== Pseudomonas putida yheS, Probable ATP-binding protein YheS ==

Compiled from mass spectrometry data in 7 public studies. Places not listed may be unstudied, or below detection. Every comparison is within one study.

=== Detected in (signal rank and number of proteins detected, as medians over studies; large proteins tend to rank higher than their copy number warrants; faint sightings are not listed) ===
• cultured cells | #1300 of 2100 (7 studies, 930 to 1800)

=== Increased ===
• p-coumarate added to D-alanine and L-malate vs D-alanine and L-malate alone [engineered Pseudomonas putida KT2440 strain grown in M9 minimal medium]: 2.5× (n=3)

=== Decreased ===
• isoprenol vs no isoprenol [Pseudomonas putida KT2440 strain HGL0496 cultured in M9 glucose medium]: 2.4× (n=3)
• isoprenol vs no isoprenol [Pseudomonas putida KT2440 strain HGL0500 cultured in M9 glucose medium]: 2× (n=3)
• isoprenol vs no isoprenol [Pseudomonas putida KT2440 strain HGL0638 cultured in M9 glucose medium]: 1.8× (n=3)